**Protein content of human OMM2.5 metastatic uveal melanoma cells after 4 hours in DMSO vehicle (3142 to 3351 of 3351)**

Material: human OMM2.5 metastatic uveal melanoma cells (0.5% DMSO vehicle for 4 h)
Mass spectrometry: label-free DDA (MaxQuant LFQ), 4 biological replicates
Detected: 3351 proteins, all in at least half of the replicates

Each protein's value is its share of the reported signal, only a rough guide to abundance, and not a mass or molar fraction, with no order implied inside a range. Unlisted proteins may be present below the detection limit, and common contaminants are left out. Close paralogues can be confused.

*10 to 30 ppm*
symbol,protein_id
ACACA,Q13085
AFG2A,Q8NB90
AFTPH,Q6ULP2
AGO2,Q9UKV8
AKAP9,Q99996
ARID2,Q68CP9
ARSB,P15848
BLTP3A,Q6BDS2
BOD1L1,Q8NFC6
C17orf75,Q9HAS0
CDC123,O75794
CDK12,Q9NYV4
CDKN2AIP,Q9NXV6
CLCC1,Q96S66
COBLL1,Q53SF7
COG1,Q8WTW3
CPNE8,Q86YQ8
CTH,P32929
DDX55,Q8NHQ9
DPH6,Q7L8W6
DPP7,Q9UHL4
DPYSL4,O14531
EAPP,Q56P03
ECD,O95905
ERCC4,Q92889
ERCC6L,Q2NKX8
EZH2,Q15910
FARP1,Q9Y4F1
FECH,P22830
FNDC3A,Q9Y2H6
FPGT,O14772
FYCO1,Q9BQS8
FYTTD1,Q96QD9
GAK,O14976
GDPGP1,Q6ZNW5
GEMIN4,P57678
GEMIN6,Q8WXD5
GINS4,Q9BRT9
GOLM1,Q8NBJ4
GRK3,P35626
HACD2,Q6Y1H2
HECTD3,Q5T447
HLA-E,P13747
IFI35,P80217
IKBKB,O14920
IMP4,Q96G21
ITCH,Q96J02
ITGB5,P18084
KDM1B,Q8NB78
KDM3A,Q9Y4C1
LAMB2,P55268
LRCH1,Q9Y2L9
MINPP1,Q9UNW1
MLPH,Q9BV36
MORC3,Q14149
NACC1,Q96RE7
NBAS,A2RRP1
NCAPH2,Q6IBW4
NELFA,Q9H3P2
NIPBL,Q6KC79
NOB1,Q9ULX3
NSA2,O95478
NSMCE3,Q96MG7
NSRP1,Q9H0G5
NUDT16L1/NUDT16,Q9BRJ7
NUP188,Q5SRE5
ORMDL2/ORMDL1,Q53FV1
PELP1,Q8IZL8
PIK3C3,Q8NEB9
PIK3R1,P27986
PLA2G4A,P47712
POLR1E,Q9GZS1
POLR3D,P05423
PPIG,Q13427
PPP3CA,Q08209
QTRT2,Q9H974
RABGAP1L,Q5R372
RANBP9,Q96S59
RAP1A,P62834
RAPGEF6,Q8TEU7
RASAL2,Q9UJF2
RB1,P06400
REXO4,Q9GZR2
RICTOR,Q6R327
RIOK1,Q9BRS2
RPP40,O75818
RTN3,B7Z4M1
SEPHS2,Q99611
SERPINB6,P35237
SGPL1,O95470
SIRT5,Q9NXA8
SLC12A2,P55011
SLU7,O95391
SMARCA1,P28370
ST3GAL6,Q9Y274
STAT6,P42226
STRIP1/STRIP2,Q5VSL9
STX6,O43752
SUGP1,Q8IWZ8
TBC1D9B,Q66K14
TCAF1,Q9Y4C2
TCF20,Q9UGU0
TEX10,Q9NXF1
THOC1,Q96FV9
TMEM201,Q5SNT2
TMEM30A,Q9NV96
TNFRSF10B,O14763
TRAFD1,O14545
TRIM32,Q13049
TRMT1,Q9NXH9
TRMT5,Q32P41
TRMU,O75648
TTC4,O95801
UBE2J1,Q9Y385
UBE4B,O95155
UBP1,Q9NZI7
UIMC1,Q96RL1
USP24,Q9UPU5
VPS41,P49754
WASF2,Q9Y6W5
WASF3,Q9UPY6
YY1/YY2,P25490
ZC3H7A,Q8IWR0
ZYG11B,Q9C0D3

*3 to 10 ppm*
gene,accession
ACAD10,Q6JQN1
AFF4,Q9UHB7
APP,P05067
ARHGEF1,Q92888
ASPSCR1,Q9BZE9
ATG4B,Q9Y4P1
AURKB,Q96GD4
BCHE,P06276
BPTF,Q12830
CCDC51,Q96ER9
CLDND1,D6RAZ7
CNOT11,Q9UKZ1
CRELD2,Q6UXH1
CTSL,P07711
DDX50,Q9BQ39
DGLUCY,Q7Z3D6
DRG2,P55039
DUSP9,Q99956
DYRK1A,Q13627
ELMO2,Q96JJ3
ELP2,Q6IA86
EPHX2,P34913
FAM120C,Q9NX05
FMNL3,Q8IVF7
GCC1,Q96CN9
GOLM2,Q6P4E1
GXYLT1,Q4G148
HDHD2,Q9H0R4
HTT,P42858
HYCC1,Q9BYI3
IFIT5,Q13325
KNTC1,P50748
MAPK9,P45984
MED24,O75448
MIDEAS,Q6PJG2
MRPS21,P82921
MTX3,Q5HYI7
NAA40,Q86UY6
NARF,Q9UHQ1
NCK1,P16333
NEK3,P51956
NFYA,P23511
NME3,Q13232
NSMCE2,Q96MF7
NT5E,P21589
OVCA2,Q8WZ82
P2RX4,Q99571
PACSIN3,Q9UKS6
PATL1,Q86TB9
PAWR,Q96IZ0
PIP4K2B,P78356
PLD1,Q13393
PMM1,Q92871
POLR2G,P62487
PPDPF,Q9H3Y8
PPIC,P45877
PPM1H,Q9ULR3
PTRH1,Q86Y79
RAI1,Q7Z5J4
RBM19,Q9Y4C8
RER1,O15258
RIC8A,Q9NPQ8
RSBN1L,Q6PCB5
RTCA,O00442
SAMD4B/SAMD4A,Q5PRF9
SLC12A4,Q9UP95
SLC4A7,Q9Y6M7
SNX18,Q96RF0
TAF9B/TAF9,Q9HBM6
TBC1D16,Q8TBP0
THOC6,Q86W42
TIMELESS,Q9UNS1
TMEM131,Q92545
TMEM222,Q9H0R3
TMEM263,Q8WUH6
TMTC3,Q6ZXV5
TNRC6B,Q9UPQ9
TUBGCP4,Q9UGJ1
UBR5,O95071
UBXN6,Q9BZV1
USP36,Q9P275
VPS51,Q9UID3
WDR26,Q9H7D7
ZFPL1,O95159
ZNF280C,Q8ND82
ZNF830,Q96NB3